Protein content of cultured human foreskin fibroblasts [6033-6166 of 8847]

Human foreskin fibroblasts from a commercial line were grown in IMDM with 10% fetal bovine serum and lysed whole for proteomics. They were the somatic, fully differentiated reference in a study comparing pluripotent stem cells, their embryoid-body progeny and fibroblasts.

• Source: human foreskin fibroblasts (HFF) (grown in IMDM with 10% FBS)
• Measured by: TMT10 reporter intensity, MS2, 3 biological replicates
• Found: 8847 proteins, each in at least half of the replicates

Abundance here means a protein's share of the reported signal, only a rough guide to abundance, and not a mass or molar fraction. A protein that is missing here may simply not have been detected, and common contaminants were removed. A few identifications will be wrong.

CADPS [Q9ULU8]: 19 ppm; ATAD2B [Q9ULI0]: 19 ppm; MMTAG2 [Q9BU76]: 19 ppm; TRAF6 [Q9Y4K3]: 19 ppm; DENND2C [Q68D51]: 19 ppm; MSMO1 [Q15800]: 19 ppm; ASDURF [L0R819]: 19 ppm; EDEM2 [Q9BV94]: 19 ppm; SESN2 [P58004]: 19 ppm; TMEM223 [A0PJW6]: 19 ppm; ENOSF1 [Q7L5Y1]: 19 ppm; PEX6 [Q13608]: 19 ppm; RAC2 [P15153]: 19 ppm; ZNF592 [Q92610]: 19 ppm; TWSG1 [Q9GZX9]: 19 ppm; ZYG11B [Q9C0D3]: 19 ppm; MTMR3 [Q13615]: 19 ppm.
CLASRP [Q8N2M8]: 19 ppm; ZNF131 [P52739]: 19 ppm; AP4B1 [Q9Y6B7]: 19 ppm; CHD9 [Q3L8U1]: 19 ppm; SLC25A29 [Q8N8R3]: 19 ppm; PEG3 [Q9GZU2]: 19 ppm; DEGS1 [O15121]: 19 ppm; TRAF7 [Q6Q0C0]: 19 ppm; MED8 [Q96G25]: 19 ppm; KYAT1 [Q16773]: 19 ppm; C15orf40 [Q8WUR7]: 19 ppm; FAM193B [Q96PV7]: 19 ppm; ZFAND1 [Q8TCF1]: 19 ppm; FAM83D [Q9H4H8]: 19 ppm; SHKBP1 [Q8TBC3]: 19 ppm; TTC7B [Q86TV6]: 19 ppm; ACTBL2 [Q562R1]: 19 ppm.
PUS7L [Q9H0K6]: 19 ppm; PLSCR1 [O15162]: 18 ppm; ZC3H6 [P61129]: 18 ppm; HYCC1 [H7C0W7]: 18 ppm; LLPH [Q9BRT6]: 18 ppm; TLE1 [Q04724]: 18 ppm; BLOC1S2 [Q6QNY1]: 18 ppm; PEX13 [Q92968]: 18 ppm; TUBGCP4 [Q9UGJ1]: 18 ppm; PTP4A2 [Q12974]: 18 ppm; FPGS [Q05932]: 18 ppm; CRBN [Q96SW2]: 18 ppm; CACNG6 [Q9BXT2]: 18 ppm; PLEKHA6 [Q9Y2H5]: 18 ppm; METTL26 [Q96S19]: 18 ppm; SEMA5A [Q13591]: 18 ppm; GMEB1 [Q9Y692]: 18 ppm.
WDR73 [Q6P4I2]: 18 ppm; KATNB1 [Q9BVA0]: 18 ppm; TSTD2 [Q5T7W7]: 18 ppm; OXNAD1 [Q96HP4]: 18 ppm; CDKN2AIPNL [Q96HQ2]: 18 ppm; CDS2 [O95674]: 18 ppm; INTS5 [Q6P9B9]: 18 ppm; GRK6 [P43250]: 18 ppm; GDF3 [Q9NR23]: 18 ppm; KCMF1 [Q9P0J7]: 18 ppm; RNF169 [Q8NCN4]: 18 ppm; SYN1 [P17600]: 18 ppm; PCYT1B [Q9Y5K3]: 18 ppm; PIM2 [Q9P1W9]: 18 ppm; TBP/TBPL2 [P20226]: 18 ppm; ATN1 [P54259]: 18 ppm; ZNF593 [O00488]: 18 ppm.
STK33 [Q9BYT3]: 18 ppm; GAB2 [Q9UQC2]: 18 ppm; AAGAB [Q6PD74]: 18 ppm; RFK [Q969G6]: 18 ppm; RIPOR2 [Q9Y4F9]: 18 ppm; NRM [Q8IXM6]: 18 ppm; MRFAP1 [Q9Y605]: 18 ppm; FBLL1 [A6NHQ2]: 18 ppm; VEZF1 [Q14119]: 18 ppm; NBEAL1 [Q6ZS30]: 18 ppm; THNSL1 [Q8IYQ7]: 18 ppm; NYNRIN [Q9P2P1]: 18 ppm; LYRM7 [Q5U5X0]: 18 ppm; EIF2AK3 [Q9NZJ5]: 18 ppm; GDE1 [Q9NZC3]: 18 ppm; ORMDL2 [Q53FV1]: 18 ppm; CNNM4 [Q6P4Q7]: 18 ppm.
TRPC4AP [Q8TEL6]: 18 ppm; CCDC77 [Q9BR77]: 18 ppm; H3-7 [Q5TEC6]: 18 ppm; CRELD1 [Q96HD1]: 18 ppm; CREG1 [O75629]: 18 ppm; ARNT [P27540]: 18 ppm; RBMXL1 [Q96E39]: 18 ppm; DVL1/DVL1P1 [O14640]: 18 ppm; WNK2 [Q9Y3S1]: 18 ppm; PARP9 [Q8IXQ6]: 18 ppm; BRSK2 [Q8IWQ3]: 18 ppm; MRGPRF [Q96AM1]: 18 ppm; TMEM259 [Q4ZIN3]: 18 ppm; RCHY1 [Q96PM5]: 18 ppm; NUBP1 [P53384]: 18 ppm; PCGF6 [Q9BYE7]: 18 ppm; PHF20L1 [A8MW92]: 18 ppm.
GRIP1 [Q9Y3R0]: 18 ppm; MLLT11 [Q13015]: 18 ppm; RPGRIP1L [Q68CZ1]: 18 ppm; CCDC120 [Q96HB5]: 18 ppm; SLC11A2 [P49281]: 18 ppm; RNF181 [Q9P0P0]: 18 ppm; REL [Q04864]: 18 ppm; WDR81 [Q562E7]: 18 ppm; BAP1 [Q92560]: 18 ppm; ANGPTL3 [Q9Y5C1]: 18 ppm; RSBN1 [Q5VWQ0]: 18 ppm; CAND2 [O75155]: 18 ppm; EAPP [Q56P03]: 18 ppm; TEX264 [Q9Y6I9]: 18 ppm; RAB20 [Q9NX57]: 18 ppm; MAML2 [Q8IZL2]: 18 ppm; ARHGAP31 [Q2M1Z3]: 18 ppm.
STC2 [O76061]: 18 ppm; CIR1 [Q86X95]: 18 ppm; ZNF649 [Q9BS31]: 18 ppm; MIGA1 [Q8NAN2]: 18 ppm; FAM111A [Q96PZ2]: 18 ppm; RRM2B [Q7LG56]: 18 ppm; SLC38A9 [Q8NBW4]: 18 ppm; MAP9 [Q49MG5]: 18 ppm; C2CD2 [Q9Y426]: 18 ppm; RANBP10 [Q6VN20]: 18 ppm; CKS2 [P33552]: 18 ppm; MAFG [O15525]: 18 ppm; GPN1 [Q9HCN4]: 18 ppm; CTU1 [Q7Z7A3]: 18 ppm; SMPDL3B [Q92485]: 18 ppm.